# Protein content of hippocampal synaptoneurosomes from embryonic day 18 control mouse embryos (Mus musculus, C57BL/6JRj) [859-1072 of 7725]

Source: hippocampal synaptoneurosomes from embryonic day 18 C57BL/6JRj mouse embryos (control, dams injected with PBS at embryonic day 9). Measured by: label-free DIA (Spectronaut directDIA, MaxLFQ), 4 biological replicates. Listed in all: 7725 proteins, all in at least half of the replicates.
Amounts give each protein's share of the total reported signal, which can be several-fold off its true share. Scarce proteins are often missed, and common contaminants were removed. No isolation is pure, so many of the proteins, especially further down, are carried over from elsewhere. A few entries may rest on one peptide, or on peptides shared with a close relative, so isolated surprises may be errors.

Inactive tyrosine-protein kinase 7 (Ptk7): 0.019%, annotated in: membrane and cell junction; Ras-related protein Rab-12 (Rab12): 0.019%, annotated in: recycling endosome membrane and lysosome; Cell cycle control protein 50A (Tmem30a): 0.019%, annotated in: membrane and cell membrane; Ribosome-binding protein 1 (Rrbp1): 0.019%, annotated in: endoplasmic reticulum; ATP synthase F(0) complex subunit 8 (Mtatp8): 0.019%, annotated in: mitochondrion; SRC kinase signaling inhibitor 1 (Srcin1): 0.019%, annotated in: cytoplasm and cytoskeleton; Mitochondrial disaggregase (Clpb): 0.019%, annotated in: mitochondrion; Bifunctional phosphoribosylaminoimidazole carboxylase/phosphoribosylaminoimidazole succinocarboxamide synthetase (Paics): 0.019%; Lysosome-associated membrane glycoprotein 2 (Lamp2): 0.019%, annotated in: lysosome and endosome membrane; Phosphoserine aminotransferase (Psat1): 0.019%; Serine beta-lactamase-like protein LACTB, mitochondrial (Lactb): 0.019%, annotated in: mitochondrion; Kinesin light chain 4 (Klc4): 0.019%, annotated in: cytoplasm and cytoskeleton; (3R)-3-hydroxyacyl-CoA dehydrogenase (Hsd17b8): 0.019%, annotated in: mitochondrion; Coactosin-like protein (Cotl1): 0.019%, annotated in: cytoplasm and cytoskeleton; Interleukin enhancer-binding factor 3 (Ilf3): 0.019%, annotated in: nucleus and nucleolus; Alpha-fetoprotein (Afp): 0.019%, annotated in: secreted; Fatty acid-binding protein, brain (Fabp7): 0.019%, annotated in: cytoplasm; Transcription intermediary factor 1-beta (Trim28): 0.019%, annotated in: nucleus; Metaxin-2 (Mtx2): 0.019%, annotated in: mitochondrion; Clathrin interactor 1 (Clint1): 0.019%, annotated in: cytoplasm and perinuclear region; Microtubule-actin cross-linking factor 1, isoforms 1/2/3/4 (Macf1): 0.019%, annotated in: cytoplasm and cytoskeleton; Coatomer subunit alpha (Copa): 0.019%, annotated in: cytoplasm and Golgi; Calponin-3 (Cnn3): 0.019%.
Actin-binding protein WASF1 (Wasf1): 0.019%, annotated in: cytoplasm and cytoskeleton; Tetraspanin-18 (Tspan18): 0.019%, annotated in: membrane; Serine/threonine-protein kinase SBK1 (Sbk1): 0.019%, annotated in: cytoplasm; Large ribosomal subunit protein bL9m (Mrpl9): 0.018%, annotated in: mitochondrion; Transaldolase (Taldo1): 0.018%, annotated in: nucleus and cytoplasm; Tropomodulin-2 (Tmod2): 0.018%, annotated in: cytoplasm and cytoskeleton; Presequence protease, mitochondrial (Pitrm1): 0.018%, annotated in: mitochondrion; Low-density lipoprotein receptor-related protein 8 (Lrp8): 0.018%, annotated in: cell membrane and secreted; Epidermal growth factor receptor substrate 15-like 1 (Eps15l1): 0.018%, annotated in: cell membrane and nucleus; Cytoplasmic FMR1-interacting protein 1 (Cyfip1): 0.018%, annotated in: cytoplasm and perinuclear region; Long-chain fatty acid transport protein 4 (Slc27a4): 0.018%, annotated in: endoplasmic reticulum; Signal peptide peptidase (Hm13): 0.018%, annotated in: endoplasmic reticulum and membrane; Heterogeneous nuclear ribonucleoprotein H (Hnrnph1): 0.018%, annotated in: nucleus and nucleoplasm; Ephrin type-B receptor 2 (Ephb2): 0.018%, annotated in: cell membrane and cell projection; E3 ubiquitin-protein ligase RBX1 (Rbx1): 0.018%, annotated in: cytoplasm and nucleus; Transmembrane protein 70, mitochondrial (Tmem70): 0.018%, annotated in: mitochondrion; Protein dpy-30 homolog (Dpy30): 0.018%, annotated in: nucleus and Golgi; 26S proteasome regulatory subunit 8 (Psmc5): 0.018%, annotated in: cytoplasm and nucleus; Profilin-2 (Pfn2): 0.018%, annotated in: cytoplasm and cytoskeleton; Tropomyosin alpha-3 chain (Tpm3): 0.018%, annotated in: cytoplasm and cytoskeleton; Synapsin-1 (Syn1): 0.018%, annotated in: synapse and Golgi; Calcium-independent phospholipase A2-gamma (Pnpla8): 0.018%, annotated in: endoplasmic reticulum and mitochondrion; Neuronal cell adhesion molecule (Nrcam): 0.018%, annotated in: cell membrane and cell projection.
Amphiphysin (Amph): 0.018%, annotated in: cytoplasmic vesicle and secretory vesicle; Dynamin-1-like protein (Dnm1l): 0.018%, annotated in: cytoplasm and cytosol; Septin-11 (Septin11): 0.018%, annotated in: cytoplasm and cytoskeleton; eIF5-mimic protein 2 (Bzw1): 0.018%; Guanine nucleotide-binding protein subunit alpha-13 (Gna13): 0.018%, annotated in: membrane and melanosome; Mitochondrial import inner membrane translocase subunit Tim29 (Timm29): 0.018%, annotated in: mitochondrion; DNA replication licensing factor MCM6 (Mcm6): 0.018%, annotated in: nucleus and chromosome; Sphingomyelin phosphodiesterase 3 (Smpd3): 0.018%, annotated in: Golgi and cell membrane; Stathmin-3 (Stmn3): 0.018%, annotated in: Golgi and cell projection; V-type proton ATPase subunit B, brain isoform (Atp6v1b2): 0.018%, annotated in: apical cell membrane and melanosome; Vigilin (Hdlbp): 0.018%, annotated in: cytoplasm and nucleus; Large ribosomal subunit protein uL4m (Mrpl4): 0.018%, annotated in: mitochondrion; Teneurin-2 (Tenm2): 0.018%, annotated in: cell membrane and presynaptic cell membrane; Reticulocalbin-2 (Rcn2): 0.018%, annotated in: endoplasmic reticulum; E3 ubiquitin-protein ligase NEDD4-like (Nedd4l): 0.018%, annotated in: cytoplasm and Golgi; RNA-binding protein FXR1 (Fxr1): 0.018%, annotated in: cytoplasm and cytoplasmic ribonucleoprotein granule; 26S proteasome non-ATPase regulatory subunit 3 (Psmd3): 0.018%; Beta-adducin (Add2): 0.018%, annotated in: cytoplasm and cytoskeleton; Voltage-dependent calcium channel subunit alpha-2/delta-1 (Cacna2d1): 0.018%, annotated in: membrane and cell membrane; Reelin (Reln): 0.018%, annotated in: secreted and extracellular space; WD repeat-containing protein 1 (Wdr1): 0.018%, annotated in: cytoplasm and cytoskeleton; Vascular cell adhesion protein 1 (Vcam1): 0.018%, annotated in: cell membrane and secreted; Guanine nucleotide-exchange factor SEC12 (Preb): 0.018%, annotated in: endoplasmic reticulum and nucleus.
Filamin-A (Flna): 0.018%, annotated in: cytoplasm and cell cortex; Acyl-CoA 6-desaturase (Fads2): 0.018%, annotated in: endoplasmic reticulum; Large ribosomal subunit protein mL50 (Mrpl50): 0.018%, annotated in: mitochondrion; Mitochondrial pyruvate carrier 2 (Mpc2): 0.018%, annotated in: mitochondrion; Prostaglandin E synthase 2 (Ptges2): 0.018%, annotated in: Golgi and nucleus; ADP-ribosylation factor-like protein 15 (Arl15): 0.017%; Plexin-B1 (Plxnb1): 0.017%, annotated in: cell membrane; Protein SET (Set): 0.017%, annotated in: cytoplasm and cytosol; Gamma-aminobutyric acid receptor subunit beta-3 (Gabrb3): 0.017%, annotated in: postsynaptic cell membrane and cell membrane; Heat shock protein 105 kDa (Hsph1): 0.017%, annotated in: cytoplasm and nucleus; Receptor-type tyrosine-protein phosphatase delta (Ptprd): 0.017%, annotated in: membrane; Ras-related protein Rab-23 (Rab23): 0.017%, annotated in: cell membrane and cytoplasm; General vesicular transport factor p115 (Uso1): 0.017%, annotated in: cytoplasm and cytosol; Large ribosomal subunit protein uL29m (Mrpl47): 0.017%, annotated in: mitochondrion; Succinate dehydrogenase [ubiquinone] cytochrome b small subunit, mitochondrial (Sdhd): 0.017%, annotated in: mitochondrion; Peroxisomal acyl-coenzyme A oxidase 1 (Acox1): 0.017%, annotated in: peroxisome; Casein kinase I isoform epsilon (Csnk1e): 0.017%, annotated in: cytoplasm and nucleus; NADH-ubiquinone oxidoreductase chain 4 (Mtnd4): 0.017%, annotated in: mitochondrion; Long-chain specific acyl-CoA dehydrogenase, mitochondrial (Acadl): 0.017%, annotated in: mitochondrion; Insulin-like growth factor 1 receptor (Igf1r): 0.017%, annotated in: cell membrane; 2-oxoisovalerate dehydrogenase subunit beta, mitochondrial (Bckdhb): 0.017%, annotated in: mitochondrion; Serine/arginine-rich splicing factor 2 (Srsf2): 0.017%, annotated in: nucleus and nucleoplasm; Isobutyryl-CoA dehydrogenase, mitochondrial (Acad8): 0.017%, annotated in: mitochondrion.
Insulin receptor (Insr): 0.017%, annotated in: cell membrane and recycling endosome membrane; Transmembrane protein 14C (Tmem14c): 0.017%, annotated in: mitochondrion; Tubulin-folding cofactor B (Tbcb): 0.017%, annotated in: cytoplasm and cytoskeleton; Putative lipid scramblase CLPTM1 (Clptm1): 0.017%, annotated in: membrane; Cytochrome c oxidase subunit 6A1, mitochondrial (Cox6a1): 0.017%, annotated in: mitochondrion; Golgin subfamily A member 2 (Golga2): 0.017%, annotated in: Golgi and endoplasmic reticulum; Phosphatidate cytidylyltransferase 2 (Cds2): 0.017%, annotated in: endoplasmic reticulum; 1-acyl-sn-glycerol-3-phosphate acyltransferase gamma (Agpat3): 0.017%, annotated in: endoplasmic reticulum and nucleus; Tenascin (Tnc): 0.017%, annotated in: secreted and extracellular space; Complex I assembly factor TIMMDC1, mitochondrial (Timmdc1): 0.017%, annotated in: mitochondrion; Carboxypeptidase D (Cpd): 0.017%, annotated in: cell membrane; Far upstream element-binding protein 1 (Fubp1): 0.017%, annotated in: nucleus; Bifunctional glutamate/proline--tRNA ligase (Eprs1): 0.017%, annotated in: cytoplasm and cytosol; Serpin H1 (Serpinh1): 0.017%, annotated in: endoplasmic reticulum; Interferon-activable protein 202 (Ifi202): 0.017%, annotated in: cytoplasm and nucleus; Protein FAM210A (Fam210a): 0.017%, annotated in: membrane and mitochondrion; V-type proton ATPase subunit H (Atp6v1h): 0.017%, annotated in: cytoplasmic vesicle and clathrin-coated vesicle membrane; cAMP-dependent protein kinase type II-beta regulatory subunit (Prkar2b): 0.017%, annotated in: cytoplasm and cell membrane; Peptidyl-prolyl cis-trans isomerase FKBP3 (Fkbp3): 0.017%, annotated in: nucleus; GTP-binding nuclear protein Ran (Ran): 0.017%, annotated in: nucleus and cytoplasm; Isoleucine--tRNA ligase, cytoplasmic (Iars1): 0.017%, annotated in: cytoplasm and cytosol; Heterogeneous nuclear ribonucleoprotein A/B (Hnrnpab): 0.017%, annotated in: nucleus and cytoplasm; Nuclear factor 1 A-type (Nfia): 0.017%, annotated in: nucleus.
AP-1 complex subunit mu-1 (Ap1m1): 0.017%, annotated in: Golgi and cytoplasmic vesicle; PHD finger protein 24 (Phf24): 0.017%; Large ribosomal subunit protein uL24m (Mrpl24): 0.017%, annotated in: mitochondrion; FUN14 domain-containing protein 2 (Fundc2): 0.017%, annotated in: mitochondrion and nucleus; Plexin-A4 (Plxna4): 0.017%, annotated in: cell membrane; Septin-9 (Septin9): 0.017%, annotated in: cytoplasm and cytoskeleton; 26S proteasome non-ATPase regulatory subunit 2 (Psmd2): 0.017%; Phosphoprotein associated with glycosphingolipid-enriched microdomains 1 (Pag1): 0.017%, annotated in: cell membrane; Phosphatidylinositol-binding clathrin assembly protein (Picalm): 0.017%, annotated in: cell membrane and membrane; Plexin-A3 (Plxna3): 0.017%, annotated in: cell membrane; Actin-related protein 2/3 complex subunit 3 (Arpc3): 0.016%, annotated in: cytoplasm and cytoskeleton; Syntaxin-binding protein 5 (Stxbp5): 0.016%, annotated in: cytoplasm and cell membrane; Insulin-like growth factor-binding protein-like 1 (Igfbpl1): 0.016%, annotated in: secreted; Arf-GAP with GTPase, ANK repeat and PH domain-containing protein 3 (Agap3): 0.016%, annotated in: cytoplasm; HIG1 domain family member 1A, mitochondrial (Higd1a): 0.016%, annotated in: mitochondrion; Lipoamide acyltransferase component of branched-chain alpha-keto acid dehydrogenase complex, mitochondrial (Dbt): 0.016%, annotated in: mitochondrion; SLIT-ROBO Rho GTPase-activating protein 2 (Srgap2): 0.016%, annotated in: cell membrane and cell projection; Large ribosomal subunit protein mL44 (Mrpl44): 0.016%, annotated in: mitochondrion; Myb-binding protein 1A (Mybbp1a): 0.016%, annotated in: nucleus and nucleolus; Low-density lipoprotein receptor-related protein 1B (Lrp1b): 0.016%, annotated in: membrane; 3-ketoacyl-CoA thiolase A, peroxisomal (Acaa1a): 0.016%, annotated in: peroxisome; Protein RCC2 (Rcc2): 0.016%, annotated in: nucleus and nucleolus; Leucine--tRNA ligase, cytoplasmic (Lars1): 0.016%, annotated in: cytoplasm.
Single-stranded DNA-binding protein, mitochondrial (Ssbp1): 0.016%, annotated in: mitochondrion; Heterochromatin protein 1-binding protein 3 (Hp1bp3): 0.016%, annotated in: nucleus and chromosome; Heme A synthase COX15 (Cox15): 0.016%, annotated in: mitochondrion; Glycine--tRNA ligase (Gars1): 0.016%, annotated in: cytoplasm and mitochondrion; Parkinson disease protein 7 homolog (Park7): 0.016%, annotated in: cell membrane and cytoplasm; Large ribosomal subunit protein mL41 (Mrpl41): 0.016%, annotated in: mitochondrion; Ribose-phosphate pyrophosphokinase 1 (Prps1): 0.016%; Heat shock 70 kDa protein 4 (Hspa4): 0.016%, annotated in: cytoplasm; Sideroflexin-5 (Sfxn5): 0.016%, annotated in: mitochondrion; Microtubule-associated protein RP/EB family member 3 (Mapre3): 0.016%, annotated in: cytoplasm and cytoskeleton; Thioredoxin-like protein 1 (Txnl1): 0.016%, annotated in: cytoplasm and nucleus; Thioredoxin-related transmembrane protein 4 (Tmx4): 0.016%, annotated in: nucleus and endoplasmic reticulum; Sterol carrier protein 2 (Scp2): 0.016%, annotated in: cytoplasm and peroxisome; Type 1 phosphatidylinositol 4,5-bisphosphate 4-phosphatase (Pip4p1): 0.016%, annotated in: late endosome membrane and lysosome; Zinc transporter ZIP6 (Slc39a6): 0.016%, annotated in: cell membrane and cell projection; E3 ubiquitin-protein ligase MARCHF5 (Marchf5): 0.016%, annotated in: mitochondrion and endoplasmic reticulum; Syntaxin-8 (Stx8): 0.016%, annotated in: membrane; Hepatocyte growth factor-regulated tyrosine kinase substrate (Hgs): 0.016%, annotated in: cytoplasm and early endosome membrane; Alanine--tRNA ligase, cytoplasmic (Aars1): 0.016%, annotated in: cytoplasm and nucleus; Large ribosomal subunit protein uL22m (Mrpl22): 0.016%, annotated in: mitochondrion; Transport and Golgi organization protein 1 homolog (Mia3): 0.016%, annotated in: endoplasmic reticulum; NAD-dependent malic enzyme, mitochondrial (Me2): 0.016%, annotated in: mitochondrion; AP-3 complex subunit beta-2 (Ap3b2): 0.016%, annotated in: cytoplasmic vesicle and clathrin-coated vesicle membrane.
Holocytochrome c-type synthase (Hccs): 0.016%, annotated in: mitochondrion and membrane; Cytochrome c oxidase subunit 3 (mt-Co3): 0.016%, annotated in: mitochondrion; Large ribosomal subunit protein eL39 (Rpl39): 0.016%, annotated in: cytoplasm; L-lactate dehydrogenase B chain (Ldhb): 0.016%, annotated in: cytoplasm and mitochondrion; Dolichol-phosphate mannosyltransferase subunit 1 (Dpm1): 0.016%, annotated in: endoplasmic reticulum; Coatomer subunit gamma-2 (Copg2): 0.016%, annotated in: cytoplasm and cytosol; PRA1 family protein 3 (Arl6ip5): 0.016%, annotated in: endoplasmic reticulum and cell membrane; Endoplasmic reticulum-Golgi intermediate compartment protein 3 (Ergic3): 0.016%, annotated in: endoplasmic reticulum and Golgi; Neudesin (Nenf): 0.015%, annotated in: secreted and extracellular space; Reticulocalbin-1 (Rcn1): 0.015%, annotated in: endoplasmic reticulum; Small ribosomal subunit protein eS27-like (Rps27l): 0.015%; Calpain-5 (Capn5): 0.015%; Mannosyl-oligosaccharide glucosidase (Mogs): 0.015%, annotated in: endoplasmic reticulum; Proton-coupled zinc antiporter SLC30A9, mitochondrial (Slc30a9): 0.015%, annotated in: mitochondrion and nucleus; Heat shock 70 kDa protein 12A (Hspa12a): 0.015%, annotated in: cytoplasm and nucleus; Ran-specific GTPase-activating protein (Ranbp1): 0.015%; Glycerophosphodiester phosphodiesterase 1 (Gde1): 0.015%, annotated in: cell membrane and cytoplasmic vesicle membrane; Palmitoyltransferase ZDHHC17 (Zdhhc17): 0.015%, annotated in: Golgi and cytoplasmic vesicle membrane; Mitochondrial inner membrane m-AAA protease component AFG3L1 (Afg3l1): 0.015%, annotated in: mitochondrion; Mitochondrial basic amino acids transporter (Slc25a29): 0.015%, annotated in: mitochondrion; CCR4-NOT transcription complex subunit 9 (Cnot9): 0.015%, annotated in: nucleus and cytoplasm; Dynein light chain roadblock-type 1 (Dynlrb1): 0.015%, annotated in: cytoplasm and cytoskeleton; NFU1 iron-sulfur cluster scaffold homolog, mitochondrial (Nfu1): 0.015%, annotated in: mitochondrion and cytoplasm.
Splicing factor 1 (Sf1): 0.015%, annotated in: nucleus; Clathrin coat assembly protein AP180 (Snap91): 0.015%, annotated in: cell membrane and membrane; Neuronal vesicle trafficking-associated protein 1 (Nsg1): 0.015%, annotated in: membrane and Golgi; Glutamate receptor 1 (Gria1): 0.015%, annotated in: cell membrane and endoplasmic reticulum; Kinesin light chain 1 (Klc1): 0.015%, annotated in: cell projection and growth cone; Arginine--tRNA ligase, cytoplasmic (Rars1): 0.015%, annotated in: cytoplasm and cytosol; 26S proteasome non-ATPase regulatory subunit 8 (Psmd8): 0.015%; Glypican-4 (Gpc4): 0.015%, annotated in: cell membrane and secreted; Thioredoxin (Txn): 0.015%, annotated in: nucleus and cytoplasm; 1-acyl-sn-glycerol-3-phosphate acyltransferase alpha (Agpat1): 0.015%, annotated in: endoplasmic reticulum; ADP-ribosylation factor 4 (Arf4): 0.015%, annotated in: Golgi and membrane; Hydroxymethylglutaryl-CoA lyase, mitochondrial (Hmgcl): 0.015%, annotated in: mitochondrion and peroxisome; Adenylate kinase 4, mitochondrial (Ak4): 0.015%, annotated in: mitochondrion; Catenin delta-2 (Ctnnd2): 0.015%, annotated in: nucleus and cell junction; Multifunctional protein CAD (Cad): 0.015%, annotated in: cytoplasm and nucleus; Tyrosine-protein phosphatase non-receptor type substrate 1 (Sirpa): 0.015%, annotated in: membrane; Neuronal calcium sensor 1 (Ncs1): 0.015%, annotated in: Golgi and postsynaptic density; Ankyrin repeat domain-containing protein 33B (Ankrd33b): 0.015%; 3-hydroxy-3-methylglutaryl-coenzyme A reductase (Hmgcr): 0.015%, annotated in: endoplasmic reticulum and peroxisome; Syntaxin-6 (Stx6): 0.015%, annotated in: Golgi and recycling endosome membrane; Iron-sulfur clusters transporter ABCB7, mitochondrial (Abcb7): 0.015%, annotated in: mitochondrion; Vesicle transport protein SEC20 (Bnip1): 0.015%, annotated in: endoplasmic reticulum and mitochondrion; Eukaryotic translation initiation factor 3 subunit D (Eif3d): 0.015%, annotated in: cytoplasm.
Optic atrophy 3 protein homolog (Opa3): 0.015%, annotated in: mitochondrion; Ubiquilin-2 (Ubqln2): 0.015%, annotated in: cytoplasm and nucleus; Aldehyde dehydrogenase, dimeric NADP-preferring (Aldh3a1): 0.015%, annotated in: cytoplasm; Dedicator of cytokinesis protein 7 (Dock7): 0.015%, annotated in: cell projection and axon; Protein RUFY3 (Rufy3): 0.015%, annotated in: cytoplasm and endomembrane system; Kalirin (Kalrn): 0.015%, annotated in: cytoplasm and cytoskeleton; Protein FAM3C (Fam3c): 0.015%, annotated in: secreted and cytoplasmic vesicle.